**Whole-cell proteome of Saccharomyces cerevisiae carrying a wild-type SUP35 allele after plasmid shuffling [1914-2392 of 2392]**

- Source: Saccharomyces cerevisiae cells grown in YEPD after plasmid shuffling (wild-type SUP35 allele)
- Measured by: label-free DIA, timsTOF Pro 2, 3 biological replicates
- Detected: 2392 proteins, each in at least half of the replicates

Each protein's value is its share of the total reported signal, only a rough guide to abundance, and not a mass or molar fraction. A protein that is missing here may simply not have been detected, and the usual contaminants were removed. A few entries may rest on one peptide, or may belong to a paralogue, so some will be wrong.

symbol,protein name,share (ppm),seen in
SSP120,Protein SSP120,59,2/3
DPB2,DNA polymerase epsilon subunit B,59,3/3
RKR1,E3 ubiquitin-protein ligase listerin,59,3/3
LOA1,Lysophosphatidic acid:oleoyl-CoA acyltransferase 1,59,2/3
YHR045W,Putative uncharacterized protein YHR045W,59,2/3
SED5,Integral membrane protein SED5,59,3/3
GPN3,GPN-loop GTPase 3,58,2/3
HEM14,Protoporphyrinogen oxidase,58,3/3
CLP1,,58,3/3
CAF40,Protein CAF40,58,3/3
DAP2,Dipeptidyl aminopeptidase B,58,3/3
ARF3,ADP-ribosylation factor 3,58,3/3
CPR2,Peptidyl-prolyl cis-trans isomerase B,58,2/3
SPN1,Transcription factor SPN1,58,3/3
MNN4,Mannosyltransferase regulator 4,58,2/3
CUE1,Coupling of ubiquitin conjugation to ER degradation protein 1,58,2/3
YGR017W,Uncharacterized protein YGR017W,58,2/3
SAT4,Serine/threonine-protein kinase HAL4/SAT4,57,2/3
MSK1,"Lysine--tRNA ligase, mitochondrial",57,2/3
NHP10,Non-histone protein 10,57,2/3
OSH6,Oxysterol-binding protein homolog 6,57,2/3
SPA2,Protein SPA2,57,2/3
MAK32,Protein MAK32,57,3/3
STB3,Protein STB3,57,2/3
SLN1,Osmosensing histidine protein kinase SLN1,57,2/3
LOS1,,57,3/3
SYO1,Synchronized import protein 1,57,3/3
RRP15,Ribosomal RNA-processing protein 15,57,3/3
YHR138C,Uncharacterized protein YHR138C,57,3/3
YGK1,5'-deoxynucleotidase YGK1,57,3/3
RTT101,Cullin-8,57,3/3
REI1,Cytoplasmic 60S subunit biogenesis factor REI1,57,2/3
FMS1,Polyamine oxidase FMS1,57,2/3
RIA1,Ribosome assembly protein 1,57,3/3
MPD1,Protein disulfide-isomerase MPD1,57,3/3
COQ6,"Ubiquinone biosynthesis monooxygenase COQ6, mitochondrial",57,2/3
TFC7,Transcription factor tau 55 kDa subunit,57,2/3
FMP46,"Putative redox protein FMP46, mitochondrial",56,2/3
YGR210C,Uncharacterized GTP-binding protein YGR210C,56,2/3
DPB4,DNA polymerase epsilon subunit D,56,3/3
SIS2,Phosphopantothenoylcysteine decarboxylase subunit SIS2,56,2/3
NUP188,Nucleoporin NUP188,56,2/3
GNA1,Glucosamine 6-phosphate N-acetyltransferase,56,3/3
PRI1,DNA primase small subunit,56,3/3
NUP57,Nucleoporin NUP57,56,3/3
MLP1,Protein MLP1,56,3/3
SGD1,Suppressor of glycerol defect protein 1,56,2/3
TOR1,Serine/threonine-protein kinase TOR1,56,3/3
MRPL44,Large ribosomal subunit protein mL53,55,2/3
YLR126C,Putative glutamine amidotransferase YLR126C,55,3/3
CTF4,DNA polymerase alpha-binding protein,55,3/3
GEP7,,55,2/3
HSL7,Protein arginine N-methyltransferase HSL7,55,2/3
URH1,Uridine nucleosidase,55,3/3
YCK3,Casein kinase I homolog 3,55,3/3
MPD2,Protein disulfide isomerase MPD2,55,2/3
PHO91,Low-affinity phosphate transporter PHO91,55,2/3
KEX1,,55,2/3
TRM9,tRNA (carboxymethyluridine(34)-5-O)-methyltransferase,55,3/3
MRPL36,Large ribosomal subunit protein bL31m,55,2/3
DHH1,,54,3/3
RLP24,Ribosome biogenesis protein RLP24,54,2/3
PRP28,Pre-mRNA-splicing ATP-dependent RNA helicase PRP28,54,2/3
SKT5,Chitin synthase regulator SKT5,54,2/3
HPR1,THO complex subunit HPR1,54,3/3
NNR1,NAD(P)H-hydrate epimerase,54,3/3
GAS3,"Probable 1,3-beta-glucanosyltransferase GAS3",54,2/3
DFM1,DER1-like family member protein 1,54,3/3
CNA1,Serine/threonine-protein phosphatase 2B catalytic subunit A1,54,2/3
SRP14,Signal recognition particle subunit SRP14,54,2/3
NPL6,Chromatin structure-remodeling complex subunit RSC7,54,3/3
UFD1,Ubiquitin fusion degradation protein 1,53,2/3
PAF1,RNA polymerase II-associated protein 1,53,2/3
SPT8,SAGA complex subunit SPT8,53,3/3
HTZ1,Histone H2A.Z,53,2/3
RSM22,"Ribosome assembly protein RSM22, mitochondrial",53,2/3
COQ9,"Ubiquinone biosynthesis protein COQ9, mitochondrial",53,2/3
SNX4,Sorting nexin-4,53,3/3
BET3,Trafficking protein particle complex subunit BET3,53,2/3
ALG2,"Alpha-1,3/1,6-mannosyltransferase ALG2",53,3/3
PPH22,Serine/threonine-protein phosphatase PP2A-2 catalytic subunit,53,3/3
RPC25,DNA-directed RNA polymerase III subunit RPC8,52,3/3
SWH1,Oxysterol-binding protein homolog 1,52,3/3
BUD32,EKC/KEOPS complex subunit BUD32,52,2/3
DCS2,Inactive diphosphatase DCS2,52,3/3
YLR460C,Uncharacterized protein YLR460C,52,2/3
LSB5,LAS seventeen-binding protein 5,52,3/3
MDR1,GTPase-activating protein GYP2,52,3/3
CYC8,General transcriptional corepressor CYC8,52,2/3
RIM20,pH-response regulator protein palA/RIM20,52,2/3
CIS3,,52,2/3
SKN7,Transcription factor SKN7,52,2/3
YAP1802,Clathrin coat assembly protein AP180B,52,2/3
SHE4,SWI5-dependent HO expression protein 4,52,3/3
DNF2,Phospholipid-transporting ATPase DNF2,52,2/3
MTF1,Mitochondrial transcription factor 1,52,2/3
SDC1,COMPASS component SDC1,51,2/3
FLC3,Putative flavin carrier protein 3,51,2/3
ERV2,FAD-linked sulfhydryl oxidase ERV2,51,2/3
PHA2,Probable prephenate dehydratase,51,3/3
BUR2,Protein BUR2,51,3/3
SHO1,,51,2/3
SDA1,Protein SDA1,51,2/3
SMC4,Structural maintenance of chromosomes protein 4,51,2/3
NNR2,ATP-dependent (S)-NAD(P)H-hydrate dehydratase,51,2/3
YDL057W,Putative uncharacterized protein YDL057W,51,3/3
HEM4,Uroporphyrinogen-III synthase,50,3/3
YNR034W-A,Uncharacterized protein YNR034W-A,50,3/3
SPT3,SAGA complex subunit SPT3,50,2/3
CSC1,Calcium permeable stress-gated cation channel 1,50,2/3
RFC3,Replication factor C subunit 3,50,3/3
MNS1,"Endoplasmic reticulum mannosyl-oligosaccharide 1,2-alpha-mannosidase",50,2/3
YGR117C,Uncharacterized protein YGR117C,50,2/3
EMP24,Endosomal protein P24B,50,3/3
SRB7,Mediator of RNA polymerase II transcription subunit 21,50,2/3
VPS60,Vacuolar protein-sorting-associated protein 60,49,2/3
GRS2,Glycine--tRNA ligase 2,49,3/3
AFG2,ATPase family gene 2 protein,49,3/3
PHM8,Phosphate metabolism protein 8,49,2/3
SEC8,Exocyst complex component SEC8,49,2/3
RCL1,rRNA processing protein RCL1,48,2/3
DET1,Broad-range acid phosphatase DET1,48,2/3
TAF5,SAGA complex/transcription factor TFIID complex subunit TAF5,48,2/3
LTV1,Protein LTV1,48,3/3
MRPL40,Large ribosomal subunit protein uL24m,48,2/3
KAE1,tRNA N6-adenosine threonylcarbamoyltransferase,48,2/3
SEC11,,47,2/3
MRPL38,Large ribosomal subunit protein uL14m,47,2/3
CDC23,Anaphase-promoting complex subunit CDC23,47,2/3
TIF4632,Eukaryotic initiation factor 4F subunit p130,47,2/3
NSG2,Protein NSG2,47,2/3
UTP30,Ribosome biogenesis protein UTP30,47,2/3
ERG2,C-8 sterol isomerase ERG2,47,2/3
EMA19,Efficient mitochondria targeting-associated protein 19,47,2/3
APL6,AP-3 complex subunit beta,47,2/3
AXL1,Putative protease AXL1,46,2/3
TYW1,S-adenosyl-L-methionine-dependent tRNA 4-demethylwyosine synthase,46,2/3
TGL3,Triacylglycerol lipase 3,46,3/3
RER1,Protein RER1,46,2/3
CDC31,Cell division control protein 31,46,2/3
PSY4,Serine/threonine-protein phosphatase 4 regulatory subunit 2,46,2/3
SPC2,Signal peptidase complex subunit 2,46,2/3
ATG3,,46,2/3
TRM12,tRNA wybutosine-synthesizing protein 2,46,2/3
RFC5,Replication factor C subunit 5,46,2/3
COT1,Vacuolar zinc transporter COT1,46,2/3
YHR122W,MIP18 family protein YHR122W,46,3/3
KAP122,Importin beta-like protein KAP122,46,2/3
TMA22,,46,2/3
POM33,Pore membrane protein of 33 kDa,45,2/3
MRS6,Rab proteins geranylgeranyltransferase component A,45,2/3
PUF4,Pumilio homology domain family member 4,45,3/3
SYG1,Protein SYG1,45,2/3
TCB2,Tricalbin-2,45,3/3
OCA2,Tyrosine-protein phosphatase-like protein OCA2,45,3/3
ADD66,Proteasome assembly chaperone 2,45,2/3
SRB6,Mediator of RNA polymerase II transcription subunit 22,45,2/3
LSG1,Large subunit GTPase 1,44,3/3
YBR242W,5'-deoxynucleotidase YBR242W,44,3/3
VHS2,Protein VHS2,44,2/3
SRP102,Signal recognition particle receptor subunit beta,44,2/3
LNP1,Endoplasmic reticulum junction formation protein lunapark,44,3/3
ATG8,,44,2/3
RPB3,DNA-directed RNA polymerase II subunit RPB3,44,2/3
YRB30,Ran-specific GTPase-activating protein 30,44,3/3
NAF1,,44,2/3
NTE1,Lysophospholipase NTE1,44,2/3
MCM5,Minichromosome maintenance protein 5,44,2/3
SSA4,Heat shock protein SSA4,44,2/3
SMC1,Structural maintenance of chromosomes protein 1,44,3/3
NAB3,Nuclear polyadenylated RNA-binding protein 3,44,2/3
SIP3,Membrane-anchored lipid-binding protein SIP3,44,2/3
TRS31,Trafficking protein particle complex subunit 31,44,2/3
SIF2,SIR4-interacting protein SIF2,43,3/3
SEC2,Rab guanine nucleotide exchange factor SEC2,43,3/3
AKR1,Palmitoyltransferase AKR1,43,2/3
MDM35,Mitochondrial distribution and morphology protein 35,43,2/3
GPC1,Glycerophosphocholine acyltransferase 1,43,2/3
NAB6,RNA-binding protein NAB6,43,2/3
RMT2,Protein arginine N-methyltransferase 2,43,3/3
MSC1,Meiotic sister chromatid recombination protein 1,43,2/3
TGL4,Triacylglycerol lipase 4,43,3/3
GPI17,GPI transamidase component GPI17,43,2/3
INM1,Inositol monophosphatase 1,43,2/3
GLC8,Protein GLC8,43,2/3
PDS5,Sister chromatid cohesion protein PDS5,43,3/3
HXT4,,43,2/3
YLR361C-A,Uncharacterized protein YLR361C-A,42,2/3
MRPL20,Large ribosomal subunit protein mL58,42,2/3
PMT6,Dolichyl-phosphate-mannose--protein mannosyltransferase 6,42,2/3
DDP1,Diphosphoinositol polyphosphate phosphohydrolase DDP1,42,2/3
NOP14,Nucleolar complex protein 14,42,3/3
UTP22,U3 small nucleolar RNA-associated protein 22,42,3/3
APS3,AP-3 complex subunit sigma,42,3/3
NAN1,NET1-associated nuclear protein 1,42,2/3
DOS2,Protein DOS2,42,2/3
SSQ1,"Iron-sulfur cluster biogenesis chaperone, mitochondrial",42,2/3
TFG2,Transcription initiation factor IIF subunit beta,42,3/3
ICL1,Isocitrate lyase,42,3/3
RTP1,RNA polymerase II assembly factor RTP1,42,3/3
ATM1,"Iron-sulfur clusters transporter ATM1, mitochondrial",42,2/3
RGD2,Rho-GTPase-activating protein RGD2,42,2/3
CKB2,Casein kinase II subunit beta',42,2/3
YMR124W,Uncharacterized protein YMR124W,41,3/3
PHO90,Low-affinity phosphate transporter PHO90,41,2/3
MPP6,M-phase phosphoprotein 6 homolog,41,2/3
RSM25,,41,2/3
SUA5,Threonylcarbamoyl-AMP synthase,41,2/3
COQ2,"4-hydroxybenzoate polyprenyltransferase, mitochondrial",41,2/3
GPI11,Glycosylphosphatidylinositol anchor biosynthesis protein 11,41,2/3
HMG2,3-hydroxy-3-methylglutaryl-coenzyme A reductase 2,41,2/3
YMR209C,Uncharacterized protein YMR209C,41,2/3
CWH43,Protein CWH43,41,2/3
ERV41,ER-derived vesicles protein ERV41,41,3/3
LAM6,Membrane-anchored lipid-binding protein LAM6,41,2/3
PEP8,Carboxypeptidase Y-deficient protein 8,41,2/3
UBA4,,41,2/3
SCO2,"Protein SCO2, mitochondrial",41,2/3
APL5,AP-3 complex subunit delta,41,3/3
DBP8,,41,2/3
MON2,Protein MON2,41,2/3
FMP42,Protein FMP42,41,2/3
WSC2,Cell wall integrity and stress response component 2,40,2/3
PRP18,Pre-mRNA-splicing factor 18,40,2/3
HSP82,ATP-dependent molecular chaperone HSP82,40,2/3
IKI1,Elongator complex protein 5,40,2/3
COX11,"Cytochrome c oxidase assembly protein COX11, mitochondrial",40,2/3
KIN1,Serine/threonine protein kinase KIN1,40,2/3
STE12,Protein STE12,40,2/3
TOM71,Protein TOM71,40,2/3
FET4,Low-affinity Fe(2+) transport protein,40,2/3
TOA1,Transcription initiation factor IIA large subunit,40,3/3
EMC10,Endoplasmic reticulum membrane protein complex subunit 10,40,2/3
CMC4,,40,3/3
GIS2,Zinc finger protein GIS2,40,2/3
GIR2,Protein GIR2,40,2/3
LSM12,Protein LSM12,39,3/3
NUP120,Nucleoporin NUP120,39,3/3
YAE1,,39,2/3
YMR087W,Probable ADP-ribose 1''-phosphate phosphatase YML087W,39,2/3
MAK10,"N-alpha-acetyltransferase 35, NatC auxiliary subunit",39,2/3
HSP150,,39,2/3
NQM1,Transaldolase NQM1,39,2/3
SRP54,Signal recognition particle subunit SRP54,39,2/3
CEG1,mRNA-capping enzyme subunit alpha,39,3/3
UBA3,NEDD8-activating enzyme E1 catalytic subunit,39,2/3
YPR127W,Putative pyridoxal reductase,38,3/3
YPK9,Vacuolar cation-transporting ATPase YPK9,38,2/3
SMD2,Small nuclear ribonucleoprotein Sm D2,38,2/3
YML082W,Putative cystathionine gamma-synthase YML082W,38,2/3
GTT3,Glutathione transferase 3,38,3/3
BOL2,BolA-like protein 2,38,2/3
HHO1,Histone H1,38,2/3
PHO3,Constitutive acid phosphatase,38,2/3
KOG1,Target of rapamycin complex 1 subunit KOG1,38,2/3
PNG1,Peptide-N(4)-(N-acetyl-beta-glucosaminyl)asparagine amidase,38,3/3
PAN1,,38,2/3
VPS24,Vacuolar protein-sorting-associated protein 24,37,2/3
SCS3,Acyl-coenzyme A diphosphatase SCS3,37,2/3
TUB3,Tubulin alpha-3 chain,37,3/3
CRH1,Congo red hypersensitive protein 1,37,2/3
BNA7,Kynurenine formamidase,37,2/3
LYS20,"Homocitrate synthase, cytosolic isozyme",37,2/3
MSC3,Meiotic sister-chromatid recombination protein 3,37,2/3
YBL028C,UPF0642 protein YBL028C,37,2/3
ECM1,Shuttling pre-60S factor ECM1,37,2/3
CEX1,Cytoplasmic export protein 1,36,2/3
COY1,Protein CASP,36,2/3
IGO2,mRNA stability protein IGO2,36,2/3
STE20,Serine/threonine-protein kinase STE20,36,2/3
IBA57,"Iron-sulfur cluster assembly factor IBA57, mitochondrial",36,2/3
BZZ1,Protein BZZ1,36,2/3
UTP15,U3 small nucleolar RNA-associated protein 15,36,3/3
BIG1,Protein BIG1,36,2/3
DNF3,Probable phospholipid-transporting ATPase DNF3,36,2/3
DUN1,DNA damage response protein kinase DUN1,36,2/3
MDL2,"ATP-dependent permease MDL2, mitochondrial",36,2/3
ITC1,Imitation switch two complex protein 1,36,3/3
EBP2,rRNA-processing protein EBP2,36,2/3
REG1,Resistance to glucose repression protein 1,36,2/3
SUL2,Sulfate permease 2,36,2/3
CUE5,Ubiquitin-binding protein CUE5,36,2/3
MRPL8,Large ribosomal subunit protein bL17m,36,2/3
AIM21,,36,2/3
RPF1,Ribosome production factor 1,35,2/3
OCH1,"Initiation-specific alpha-1,6-mannosyltransferase",35,2/3
PPZ1,Serine/threonine-protein phosphatase PP-Z1,35,3/3
DCP1,mRNA-decapping enzyme subunit 1,35,2/3
AVT1,Vacuolar amino acid transporter 1,35,2/3
CHS3,Chitin synthase 3,35,2/3
RCF2,"Respiratory supercomplex factor 2, mitochondrial",35,2/3
DFG10,Polyprenal reductase,35,2/3
VTC1,Vacuolar transporter chaperone complex subunit 1,35,2/3
KEL1,Kelch repeat-containing protein 1,35,3/3
PEX14,Peroxisomal membrane protein PEX14,35,3/3
TRS23,Trafficking protein particle complex subunit 23,35,2/3
UGO1,Mitochondrial fusion and transport protein UGO1,35,2/3
DOM34,Protein DOM34,35,2/3
NPL4,Nuclear protein localization protein 4,34,2/3
UBX3,UBX domain-containing protein 3,34,2/3
CAT2,"Carnitine O-acetyltransferase, mitochondrial",34,2/3
YGL039W,Putative uncharacterized oxidoreductase YGL039W,34,2/3
CAN1,Arginine permease CAN1,34,2/3
GSY1,Glycogen [starch] synthase isoform 1,34,3/3
DOP1,Protein DOP1,34,2/3
IES1,Ino eighty subunit 1,34,3/3
COQ10,"Coenzyme Q-binding protein COQ10, mitochondrial",34,2/3
PRP19,Pre-mRNA-processing factor 19,34,2/3
URK1,Uridine kinase,33,2/3
APM4,AP-2 complex subunit mu,33,2/3
SLM5,"Asparagine--tRNA ligase, mitochondrial",33,2/3
POP3,Ribonucleases P/MRP protein subunit POP3,33,2/3
MPA43,Protein MPA43,33,2/3
NOP16,,33,2/3
RTG1,Retrograde regulation protein 1,33,2/3
PBA1,Proteasome chaperone 1,33,2/3
TDA3,Putative oxidoreductase TDA3,32,2/3
LSM1,LSM1-LSM7 complex subunit LSM1,32,2/3
PAC10,Prefoldin subunit 3,32,2/3
NBA1,Protein NBA1,32,2/3
SNC2,Synaptobrevin homolog 2,32,2/3
AXL2,Axial budding pattern protein 2,32,2/3
RGD1,RHO GTPase-activating protein RGD1,32,2/3
ATG40,Autophagy-related protein 40,32,2/3
RBA50,RNA polymerase II-associated protein RBA50,32,3/3
PEX30,Peroxisomal membrane protein PEX30,32,2/3
RAT1,5'-3' exoribonuclease 2,31,2/3
PSP2,Protein PSP2,31,2/3
IES3,Ino eighty subunit 3,31,2/3
SSY5,,31,2/3
RSM28,Small ribosomal subunit protein mS46,31,2/3
DAP1,Damage response protein 1,31,2/3
ALG8,"Dolichyl pyrophosphate Glc1Man9GlcNAc2 alpha-1,3-glucosyltransferase",31,2/3
HTL1,High temperature lethal protein 1,31,2/3
GON7,EKC/KEOPS complex subunit GON7,31,2/3
ALG13,UDP-N-acetylglucosamine transferase subunit ALG13,30,3/3
SEC10,Exocyst complex component SEC10,30,2/3
MNE1,Protein MNE1,30,2/3
VSB1,Vacuolar basic amino acid transporter VSB1,30,2/3
GLO2,"Hydroxyacylglutathione hydrolase, cytoplasmic isozyme",30,2/3
RIB2,Bifunctional protein RIB2,30,2/3
SRX1,Sulfiredoxin,30,3/3
VPH2,Vacuolar ATPase assembly integral membrane protein VPH2,30,2/3
HCS1,DNA polymerase alpha-associated DNA helicase A,30,3/3
ELF1,Transcription elongation factor 1,29,2/3
AAC1,"ADP,ATP carrier protein 1",29,2/3
SER3,D-3-phosphoglycerate dehydrogenase 1,29,2/3
TFA2,Transcription initiation factor IIE subunit beta,29,2/3
BCH2,Protein BCH2,29,2/3
GRH1,GRASP65 homolog protein 1,29,2/3
YJR149W,Putative nitronate monooxygenase,28,2/3
NUT1,Mediator of RNA polymerase II transcription subunit 5,28,2/3
UTP6,U3 small nucleolar RNA-associated protein 6,28,2/3
MAD2,Mitotic spindle checkpoint component MAD2,28,2/3
SOF1,Protein SOF1,28,2/3
TMA64,Translation machinery-associated protein 64,28,2/3
CYC2,Cytochrome c mitochondrial import factor CYC2,28,2/3
JIP5,,28,2/3
YJL133C-A,Uncharacterized protein YJL133C-A,27,2/3
YLR326W,Uncharacterized membrane protein YLR326W,27,2/3
RTG3,Retrograde regulation protein 3,27,2/3
RPL13A,Large ribosomal subunit protein eL13A,27,2/3
GTR2,GTP-binding protein GTR2,27,2/3
RRP7,Ribosomal RNA-processing protein 7,27,2/3
PNO1,Pre-rRNA-processing protein PNO1,27,2/3
LTO1,Protein LTO1,27,2/3
ARL3,ADP-ribosylation factor-like protein 3,27,2/3
YER152C,Uncharacterized protein YER152C,27,2/3
IES2,Ino eighty subunit 2,27,2/3
YJR096W,Uncharacterized oxidoreductase YJR096W,27,2/3
MRX12,MIOREX complex component 12,27,3/3
GPA2,Guanine nucleotide-binding protein alpha-2 subunit,27,2/3
ATG26,,27,2/3
SRY1,L-threo-3-hydroxyaspartate ammonia-lyase,26,2/3
RPL37A,Large ribosomal subunit protein eL37A,26,2/3
WIP1,Inner kinetochore subunit WIP1,26,3/3
SGF73,SAGA complex subunit SGF73,26,2/3
TPK2,cAMP-dependent protein kinase type 2,26,2/3
STF2,ATPase-stabilizing factor 15 kDa protein,26,2/3
MRN1,RNA-binding protein MRN1,26,2/3
YML131W,Uncharacterized membrane protein YML131W,26,2/3
SAP185,SIT4-associating protein SAP185,26,2/3
NOC4,Nucleolar complex protein 4,26,3/3
ERJ5,ER-localized J domain-containing protein 5,26,2/3
COX15,Heme A synthase COX15,26,2/3
GLE2,mRNA export factor GLE2,26,2/3
CHS6,Chitin biosynthesis protein CHS6,25,3/3
OSH3,Oxysterol-binding protein homolog 3,25,2/3
FBP26,"Fructose-2,6-bisphosphatase",25,2/3
ZIM17,,25,2/3
CDC16,Anaphase-promoting complex subunit CDC16,25,2/3
RAD27,,25,2/3
IRC19,,25,2/3
NOP12,Nucleolar protein 12,25,2/3
PBS2,MAP kinase kinase PBS2,25,2/3
EXO84,Exocyst complex component EXO84,24,2/3
GNP1,High-affinity glutamine permease,24,2/3
VAC14,Vacuole morphology and inheritance protein 14,24,2/3
RRP17,Ribosomal RNA-processing protein 17,24,2/3
DAS2,Putative uridine kinase DAS2,24,2/3
HEM25,Mitochondrial glycine transporter,24,2/3
INP54,"Phosphatidylinositol 4,5-bisphosphate 5-phosphatase INP54",24,2/3
NSG1,Protein NSG1,24,3/3
SPT14,,24,2/3
SNF2,Transcription regulatory protein SNF2,23,2/3
MOT3,Transcriptional activator/repressor MOT3,23,2/3
RRP42,Exosome complex component RRP42,23,2/3
RPB7,DNA-directed RNA polymerase II subunit RPB7,23,2/3
MTR10,mRNA transport regulator MTR10,23,2/3
TLG2,t-SNARE affecting a late Golgi compartment protein 2,23,2/3
RGR1,Mediator of RNA polymerase II transcription subunit 14,22,3/3
RAM1,Protein farnesyltransferase subunit beta,22,2/3
TDA9,Probable transcription factor TDA9,22,2/3
YGL082W,Uncharacterized protein YGL082W,22,2/3
APL2,AP-1 complex subunit beta-1,22,2/3
PSR1,Phosphatase PSR1,22,2/3
MSS18,Protein MSS18,22,2/3
MSN2,Zinc finger protein MSN2,21,2/3
NUP100,Nucleoporin NUP100/NSP100,21,2/3
CDC24,Cell division control protein 24,21,2/3
HFA1,,21,2/3
VPS33,Vacuolar protein sorting-associated protein 33,21,2/3
HRK1,Serine/threonine-protein kinase HRK1,21,2/3
BUD7,Bud site selection protein 7,21,2/3
AIM32,,21,2/3
FUN30,ATP-dependent helicase FUN30,20,2/3
BUD27,Bud site selection protein 27,20,2/3
PKC1,Protein kinase C-like 1,20,2/3
EAF5,Chromatin modification-related protein EAF5,19,2/3
RKM1,Ribosomal lysine N-methyltransferase 1,19,2/3
TTI1,TEL2-interacting protein 1,19,2/3
CIA1,,19,2/3
CST6,ATF/CREB activator 2,19,2/3
BNI5,Bud neck protein 5,19,3/3
MSH2,DNA mismatch repair protein MSH2,19,2/3
NAR1,,18,2/3
YJR085C,TMEM14 protein homolog YJR085C,18,2/3
RFC2,Replication factor C subunit 2,18,2/3
PEX19,,18,2/3
CDC50,Phospholipid-transporting ATPase accessory subunit CDC50,18,2/3
YGR122W,Uncharacterized protein YGR122W,18,2/3
TDA2,,18,2/3
NRK1,Nicotinamide riboside kinase,18,2/3
SKI8,Antiviral protein SKI8,18,2/3
AMD2,Probable amidase,18,2/3
DRE2,,17,2/3
YPL150W,Putative serine/threonine-protein kinase YPL150W,17,2/3
MAK5,,17,2/3
RKM4,Ribosomal lysine N-methyltransferase 4,17,2/3
SRN2,Protein SRN2,17,2/3
FMP30,"N-acyl-phosphatidylethanolamine-hydrolyzing phospholipase D, mitochondrial",17,2/3
ERP4,Protein ERP4,17,2/3
FIP1,Pre-mRNA polyadenylation factor FIP1,16,2/3
MRPL31,Large ribosomal subunit protein mL60,16,2/3
CAF4,,16,2/3
RLF2,Chromatin assembly factor 1 subunit A,16,2/3
MEX67,mRNA export factor MEX67,16,2/3
SPC25,Kinetochore protein SPC25,16,2/3
MSS1,"tRNA modification GTPase MSS1, mitochondrial",16,2/3
NOP9,,15,2/3
NUP49,Nucleoporin NUP49/NSP49,15,2/3
YGL185C,Putative 2-hydroxyacid dehydrogenase YGL185C,15,2/3
SKP2,F-box protein SKP2,15,2/3
HXT7,High-affinity hexose transporter HXT7,15,2/3
TRM10,tRNA (guanine(9)-N1)-methyltransferase,15,2/3
NCR1,NPC intracellular sterol transporter 1-related protein 1,15,2/3
AGE2,ADP-ribosylation factor GTPase-activating protein effector protein 2,14,2/3
NOP8,60S ribosome subunit biogenesis protein NOP8,14,2/3
DSE4,"Glucan endo-1,3-beta-D-glucosidase 1",13,2/3
ALE1,Lysophospholipid acyltransferase,13,2/3
BIO4,Dethiobiotin synthetase,12,2/3
CCW14,Covalently-linked cell wall protein 14,12,2/3
SET5,,12,2/3
ARA2,D-arabinose 1-dehydrogenase,12,2/3
NOP53,Ribosome biogenesis protein NOP53,11,2/3
RPP1,Ribonuclease P/MRP protein subunit RPP1,10,2/3
NYV1,Vacuolar v-SNARE NYV1,10,2/3
HNM1,Choline transporter,9.1,2/3
RPC34,DNA-directed RNA polymerase III subunit RPC6,9,2/3